Chaetomium thermophilum Putative poly(A) binding protein (CTHT_0046100) [G0S9J4]

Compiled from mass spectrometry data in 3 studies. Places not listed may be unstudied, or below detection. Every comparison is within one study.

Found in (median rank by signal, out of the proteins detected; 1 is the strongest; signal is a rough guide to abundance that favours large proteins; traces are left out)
cultured cells	rank 2600 of 5000 (1 study)
mycelium	rank 2200 of 3700 (1 study)

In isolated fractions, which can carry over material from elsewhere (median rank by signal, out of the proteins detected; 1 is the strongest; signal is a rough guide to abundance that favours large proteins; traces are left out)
cultured cells, high-molecular-weight SEC fractions	rank 810 of 3000 (1 study)